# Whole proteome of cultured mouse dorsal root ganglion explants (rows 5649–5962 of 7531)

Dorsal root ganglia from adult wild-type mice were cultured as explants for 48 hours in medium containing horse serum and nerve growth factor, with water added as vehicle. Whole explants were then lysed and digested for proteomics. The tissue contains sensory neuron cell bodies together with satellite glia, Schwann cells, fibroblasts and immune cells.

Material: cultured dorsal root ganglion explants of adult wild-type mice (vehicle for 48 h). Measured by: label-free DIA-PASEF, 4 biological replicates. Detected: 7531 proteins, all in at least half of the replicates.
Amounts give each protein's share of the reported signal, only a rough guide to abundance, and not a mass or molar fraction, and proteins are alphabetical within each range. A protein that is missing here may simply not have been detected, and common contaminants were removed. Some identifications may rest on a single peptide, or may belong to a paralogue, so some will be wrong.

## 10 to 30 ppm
Alpha/beta hydrolase domain-containing protein 17A (Abhd17a); Monoacylglycerol lipase ABHD2 (Abhd2); Double-stranded RNA-specific editase 1 (Adarb1); Adenylate cyclase type 9 (Adcy9); 1-acyl-sn-glycerol-3-phosphate acyltransferase beta (Agpat2); 5-aminolevulinate synthase, non-specific, mitochondrial (Alas1); Dolichyl pyrophosphate Man9GlcNAc2 alpha-1,3-glucosyltransferase (Alg6); Polyunsaturated fatty acid lipoxygenase ALOX12 (Alox12); Alsin (Als2); Amphoterin-induced protein 3 (Amigo3); Angiomotin-like protein 1 (Amotl1).
Anaphase-promoting complex subunit 1 (Anapc1); Serine/threonine-protein phosphatase 6 regulatory ankyrin repeat subunit B (Ankrd44); AP-4 complex subunit sigma-1 (Ap4s1); Arginase-2, mitochondrial (Arg2); Rho GTPase-activating protein 27 (Arhgap27); ADP-ribosylation factor-like protein 2-binding protein (Arl2bp); ADP-ribosylation factor-like protein 6 (Arl6); Damage-control phosphatase ARMT1 (Armt1); Neutral ceramidase (Asah2); Astrotactin-1 (Astn1); Autophagy-related protein 101 (Atg101).
Polyamine-transporting ATPase 13A2 (Atp13a2); UDP-GalNAc:beta-1,3-N-acetylgalactosaminyltransferase 1 (B3galnt1); Bcl-2-like protein 2 (Bcl2l2); Bridging integrator 3 (Bin3); Bromodomain-containing protein 3 (Brd3); Bromodomain-containing protein 4 (Brd4); Biotinidase (Btd); Bystin (Bysl); Glycoprotein-N-acetylgalactosamine 3-beta-galactosyltransferase 1 (C1galt1); Calcium-binding and coiled-coil domain-containing protein 1 (Calcoco1); F-actin-uncapping protein LRRC16A (Carmil1).
Caspase-6 (Casp6); CCN family member 1 (Ccn1); CCN family member 2 (Ccn2); Cyclin-H (Ccnh); CD109 antigen (Cd109); CD99 antigen (Cd99); Threonylcarbamoyladenosine tRNA methylthiotransferase (Cdkal1); Ceramide synthase 1 (Cers1); Mitochondrial intermembrane space import and assembly protein 40 (Chchd4); Dual specificity protein kinase CLK3 (Clk3); Battenin (Cln3).
CCR4-NOT transcription complex subunit 10 (Cnot10); CCR4-NOT transcription complex subunit 11 (Cnot11); Collagen alpha-4(IV) chain (Col4a4); Collagen alpha-6(VI) chain (Col6a6); Macrophage colony-stimulating factor 1 (Csf1); Pre-mRNA-splicing factor CWC22 homolog (Cwc22); Cholesterol 24-hydroxylase (Cyp46a1); Cytohesin-2 (Cyth2); mRNA-decapping enzyme 1A (Dcp1a); DCN1-like protein 2 (Dcun1d2); Triacylglycerol hydrolase DDHD2 (Ddhd2).
Protein dispatched homolog 2 (Disp2); DNA methyltransferase 1-associated protein 1 (Dmap1); DnaJ homolog subfamily C member 1 (Dnajc1); DnaJ homolog subfamily C member 14 (Dnajc14); DnaJ homolog subfamily C member 21 (Dnajc21); Dynamin-binding protein (Dnmbp); Protein DPCD (Dpcd); Desmoplakin (Dsp); Dual specificity protein phosphatase 14 (Dusp14); Dual specificity protein phosphatase 22 (Dusp22); Segment polarity protein dishevelled homolog DVL-1 (Dvl1).
Dual specificity tyrosine-phosphorylation-regulated kinase 1A (Dyrk1a); EGF-containing fibulin-like extracellular matrix protein 2 (Efemp2); Elongator complex protein 5 (Elp5); Ectonucleoside triphosphate diphosphohydrolase 4 (Entpd4); Protein 4.2 (Epb42); Ephrin type-B receptor 3 (Ephb3); GTPase Era, mitochondrial (Eral1); Exosome complex exonuclease RRP42 (Exosc7); Protein FAM107B (Fam107b); Constitutive coactivator of peroxisome proliferator-activated receptor gamma (Fam120b); FAST kinase domain-containing protein 5, mitochondrial (Fastkd5).
F-box/LRR-repeat protein 2 (Fbxl2); F-box/LRR-repeat protein 4 (Fbxl4); F-box only protein 42 (Fbxo42); FGFR1 oncogene partner 2 homolog (Fgfr1op2); FHF complex subunit HOOK-interacting protein 1B (Fhip1b); FH1/FH2 domain-containing protein 1 (Fhod1); Acidic fibroblast growth factor intracellular-binding protein (Fibp); Peptidyl-prolyl cis-trans isomerase FKBP14 (Fkbp14); Peptidyl-prolyl cis-trans isomerase FKBP7 (Fkbp7); Vascular endothelial growth factor receptor 1 (Flt1); Formin-like protein 3 (Fmnl3).
FXYD domain-containing ion transport regulator 3 (Fxyd3); Glycerophosphodiester phosphodiesterase domain-containing protein 5 (Gdpd5); Glucose-fructose oxidoreductase domain-containing protein 2 (Gfod2); GDNF family receptor alpha-3 (Gfra3); RAB6-interacting golgin (Gorab); Glycerol-3-phosphate acyltransferase 4 (Gpat4); Alanine aminotransferase 1 (Gpt); G protein-coupled receptor kinase 6 (Grk6); Glutathione S-transferase Mu 2 (Gstm2); General transcription factor IIE subunit 1 (Gtf2e1); Guanylate cyclase soluble subunit beta-1 (Gucy1b1).
Translation factor Guf1, mitochondrial (Guf1); H-2 class I histocompatibility antigen, Q8 alpha chain (H2-Q8); E3 ubiquitin-protein ligase HECW1 (Hecw1); Protein Hikeshi (Hikeshi); Hemicentin-2 (Hmcn2); Interferon gamma receptor 1 (Ifngr1); Insulin-like growth factor 1 receptor (Igf1r); Interleukin-4 receptor subunit alpha (Il4r); Iron-responsive element-binding protein 2 (Ireb2); KN motif and ankyrin repeat domain-containing protein 3 (Kank3); Katanin p80 WD40 repeat-containing subunit B1 (Katnb1).
Potassium voltage-gated channel subfamily A member 6 (Kcna6); Potassium voltage-gated channel subfamily B member 2 (Kcnb2); Potassium channel subfamily T member 1 (Kcnt1); Lysine-specific demethylase 3A (Kdm3a); Kelch-like protein 26 (Klhl26); KxDL motif-containing protein 1 (Kxd1); Kynurenine--oxoglutarate transaminase 1 (Kyat1); Laminin subunit alpha-3 (Lama3); LanC-like protein 3 (Lancl3); Phospholysine phosphohistidine inorganic pyrophosphate phosphatase (Lhpp); Lipoyl amidotransferase LIPT1, mitochondrial (Lipt1).
Lysyl oxidase homolog 4 (Loxl4); Leucine-rich repeat and calponin homology domain-containing protein 4 (Lrch4); Leucine zipper protein 2 (Luzp2); Tyrosine-protein kinase Lyn (Lyn); Melanoma-associated antigen E1 (Magee1); Serine/threonine-protein kinase MAK (Mak); MAP/microtubule affinity-regulating kinase 3 (Mark3); Mannan-binding lectin serine protease 1 (Masp1); DNA replication licensing factor MCM6 (Mcm6); Mapk-regulated corepressor-interacting protein 1 (Mcrip1); Male-enhanced antigen 1 (Mea1).
Mediator of RNA polymerase II transcription subunit 1 (Med1); Mediator of RNA polymerase II transcription subunit 20 (Med20); Mediator of RNA polymerase II transcription subunit 27 (Med27); tRNA (guanine-N(7)-)-methyltransferase (Mettl1); N(6)-adenosine-methyltransferase catalytic subunit METTL3 (Mettl3); Alpha-1,3-mannosyl-glycoprotein 2-beta-N-acetylglucosaminyltransferase (Mgat1); Matrix Gla protein (Mgp); MICAL-like protein 1 (Micall1); Protein MIX23 (Mix23); Muscular LMNA-interacting protein (Mlip); Myeloid cell nuclear differentiation antigen-like protein (Mndal).
Small ribosomal subunit protein uS17m (Mrps17); Myocardin-related transcription factor B (Mrtfb); Cytochrome c oxidase subunit 1 (Mtco1); Myotubularin-related protein 10 (Mtmr10); Nectin-1 (Nectin1); NF-kappa-B inhibitor alpha (Nfkbia); Nicotinamide/nicotinic acid mononucleotide adenylyltransferase 2 (Nmnat2); Nucleolar complex protein 2 homolog (Noc2l); Nucleolar protein 11 (Nol11); Nucleolar protein 6 (Nol6); Nuclear receptor-binding factor 2 (Nrbf2).
BDNF/NT-3 growth factors receptor (Ntrk2); Diphosphoinositol polyphosphate phosphohydrolase 3-alpha (Nudt10); 8-oxo-dGDP phosphatase NUDT18 (Nudt18); Nucleoporin NUP188 (Nup188); Partitioning defective 3 homolog (Pard3); Protein mono-ADP-ribosyltransferase PARP12 (Parp12); InaD-like protein (Patj); Protein polybromo-1 (Pbrm1); Protein RRP5 homolog (Pdcd11); Programmed cell death protein 4 (Pdcd4); PDZ and LIM domain protein 2 (Pdlim2).
Platelet factor 4 (Pf4); Phosphatase and actin regulator 4 (Phactr4); Lysine-specific demethylase PHF2 (Phf2); PH-interacting protein (Phip); Phosphorylase b kinase gamma catalytic chain, liver/testis isoform (Phkg2); Pyridoxal phosphate phosphatase PHOSPHO2 (Phospho2); Phosphatidylinositol 4-phosphate 3-kinase C2 domain-containing subunit alpha (Pik3c2a); Phosphatidylinositol 4,5-bisphosphate 3-kinase catalytic subunit alpha isoform (Pik3ca); 1-phosphatidylinositol 4,5-bisphosphate phosphodiesterase delta-3 (Plcd3); Pleckstrin homology domain-containing family D member 1 (Plekhd1); DNA-directed RNA polymerase I subunit RPA43 (Polr1f).
DNA-directed RNA polymerase III subunit RPC3 (Polr3c); DNA-directed RNA polymerase III subunit RPC6 (Polr3f); Suppressor of SWI4 1 homolog (Ppan); RING-type E3 ubiquitin-protein ligase PPIL2 (Ppil2); Peptidyl-prolyl cis-trans isomerase-like 3 (Ppil3); Serine/threonine-protein phosphatase 2B catalytic subunit gamma isoform (Ppp3cc); 5'-AMP-activated protein kinase catalytic subunit alpha-2 (Prkaa2); 5'-AMP-activated protein kinase subunit beta-1 (Prkab1); Protein arginine N-methyltransferase 7 (Prmt7); Prolyl-tRNA synthetase associated domain-containing protein 1 (Prorsd1); PH and SEC7 domain-containing protein 3 (Psd3).
26S proteasome non-ATPase regulatory subunit 10 (Psmd10); Proteasome assembly chaperone 2 (Psmg2); Protein-tyrosine kinase 2-beta (Ptk2b); Protein tyrosine phosphatase type IVA 1 (Ptp4a1); Protein tyrosine phosphatase type IVA 2 (Ptp4a2); Receptor-type tyrosine-protein phosphatase C (Ptprc); Queuine tRNA-ribosyltransferase accessory subunit 2 (Qtrt2); Ras-related protein Rab-27B (Rab27b); Ras-related protein Rab-30 (Rab30); Ras-related protein Rab-37 (Rab37); Rab-like protein 2A (Rabl2).
Ran-binding protein 6 (Ranbp6); Ras-specific guanine nucleotide-releasing factor 2 (Rasgrf2); Ras association domain-containing protein 5 (Rassf5); RNA binding protein fox-1 homolog 2 (Rbfox2); RNA-binding protein 12B-A (Rbm12b1); CapZ-interacting protein (Rcsd1); Retinol dehydrogenase 13 (Rdh13); Replication factor C subunit 4 (Rfc4); MHC class II regulatory factor RFX1 (Rfx1); Regulator of cell cycle RGCC (Rgcc); Regulator of G-protein signaling 7-binding protein (Rgs7bp).
Ras and Rab interactor 1 (Rin1); Receptor-interacting serine/threonine-protein kinase 1 (Ripk1); Regulator of microtubule dynamics protein 2 (Rmdn2); Ribonuclease T2-A (Rnaset2a); E3 ubiquitin-protein ligase RNF114 (Rnf114); E3 ubiquitin-protein ligase RNF31 (Rnf31); E3 ubiquitin-protein ligase NRDP1 (Rnf41); Ribose-5-phosphate isomerase (Rpia); Ribonuclease P protein subunit p38 (Rpp38); Ribosomal protein S6 kinase beta-1 (Rps6kb1); Pseudouridylate synthase RPUSD4, mitochondrial (Rpusd4).
RRP15-like protein (Rrp15); AP-4 complex accessory subunit RUSC2 (Rusc2); SR-related and CTD-associated factor 8 (Scaf8); Protein SCAI (Scai); Sterol regulatory element-binding protein cleavage-activating protein (Scap); Scavenger receptor class A member 5 (Scara5); Selenoprotein M (Selenom); Semaphorin-6A (Sema6a); Serpin B10 (Serpinb10); Sideroflexin-2 (Sfxn2); SH3 domain-binding protein 4 (Sh3bp4).
SHC-transforming protein 1 (Shc1); NAD-dependent protein deacetylase sirtuin-3 (Sirt3); Mitochondrial ornithine transporter 1 (Slc25a15); Peroxisomal membrane protein PMP34 (Slc25a17); Mitochondrial glutathione transporter SLC25A40 (Slc25a40); UDP-N-acetylglucosamine transporter (Slc35a3); Solute carrier family 35 member E1 (Slc35e1); Zinc transporter ZIP11 (Slc39a11); Solute carrier family 45 member 3 (Slc45a3); Sodium- and chloride-dependent GABA transporter 2 (Slc6a13); Sodium- and chloride-dependent creatine transporter 1 (Slc6a8).
Sodium/hydrogen exchanger 7 (Slc9a7); Solute carrier organic anion transporter family member 2A1 (Slco2a1); Serine/threonine-protein kinase SMG1 (Smg1); Nonsense-mediated mRNA decay factor SMG8 (Smg8); Syntaphilin (Snph); Sorting nexin-11 (Snx11); Sorting nexin-13 (Snx13); Son of sevenless homolog 2 (Sos2); Cytospin-B (Specc1); Protein spire homolog 1 (Spire1); Splicing regulatory glutamine/lysine-rich protein 1 (Srek1).
Sushi repeat-containing protein SRPX2 (Srpx2); StAR-related lipid transfer protein 3 (Stard3); Serine/threonine-protein kinase 4 (Stk4); Stomatin-like protein 1 (Stoml1); Synaptic vesicle glycoprotein 2A (Sv2a); Synergin gamma (Synrg); Synaptotagmin-like protein 2 (Sytl2); TAF6-like RNA polymerase II p300/CBP-associated factor-associated factor 65 kDa subunit 6L (Taf6l); Serine/threonine-protein kinase TAO3 (Taok3); RISC-loading complex subunit TARBP2 (Tarbp2); TBC1 domain family member 4 (Tbc1d4).
F-box-like/WD repeat-containing protein TBL1X (Tbl1x); T-complex protein 11-like protein 2 (Tcp11l2); Testis development-related protein (Tdrp); Telomerase protein component 1 (Tep1); Transforming growth factor-beta receptor-associated protein 1 (Tgfbrap1); Probable tRNA(His) guanylyltransferase (Thg1l); Thiamine-triphosphatase (Thtpa); Mitochondrial import inner membrane translocase subunit Tim9 (Timm9); TLC domain-containing protein 1 (Tlcd1); Transducin-like enhancer protein 1 (Tle1); Serine/threonine-protein kinase tousled-like 2 (Tlk2).
Transmembrane protein 151A (Tmem151a); Transmembrane protein 242 (Tmem242); Protein O-mannosyl-transferase TMEM260 (Tmem260); Transmembrane protein 50B (Tmem50b); Transmembrane protease serine 5 (Tmprss5); Transmembrane and ubiquitin-like domain-containing protein 2 (Tmub2); Tumor necrosis factor receptor superfamily member 12A (Tnfrsf12a); Tp53rk; Tryptase beta-2 (Tpsb2); E3 ubiquitin-protein ligase TRIM33 (Trim33); tRNA (guanine(27)-N(2))-dimethyltransferase (Trmt1l).
tRNA (adenine(58)-N(1))-methyltransferase non-catalytic subunit TRM6 (Trmt6); Mitochondrial tRNA-specific 2-thiouridylase 1 (Trmu); Short transient receptor potential channel 4-associated protein (Trpc4ap); TSC22 domain family protein 1 (Tsc22d1); TSC22 domain family protein 4 (Tsc22d4); tRNA-splicing endonuclease subunit Sen15 (Tsen15); Tetraspanin-9 (Tspan9); Tau-tubulin kinase 1 (Ttbk1); Polyglutamylase complex subunit TTLL1 (Ttll1); Alpha-tocopherol transfer protein-like (Ttpal); Tubby-related protein 3 (Tulp3).
UDP-glucuronosyltransferase 2A2 (Ugt2a2); RING finger protein unkempt homolog (Unk); Ubiquitin carboxyl-terminal hydrolase 16 (Usp16); Ubiquitin carboxyl-terminal hydrolase 46 (Usp46); U3 small nucleolar RNA-associated protein 15 homolog (Utp15); Vang-like protein 1 (Vangl1); Tubulinyl-Tyr carboxypeptidase 1 (Vash1); Vascular cell adhesion protein 1 (Vcam1); WW domain-containing adapter protein with coiled-coil (Wac); Protein wntless homolog (Wls); Pre-mRNA-splicing regulator WTAP (Wtap).
Exportin-4 (Xpo4); Exportin-6 (Xpo6); 3'-5' RNA helicase YTHDC2 (Ythdc2); Zinc finger CCCH domain-containing protein 18 (Zc3h18); Zinc finger CCHC domain-containing protein 10 (Zcchc10); Palmitoyltransferase ZDHHC23 (Zdhhc23).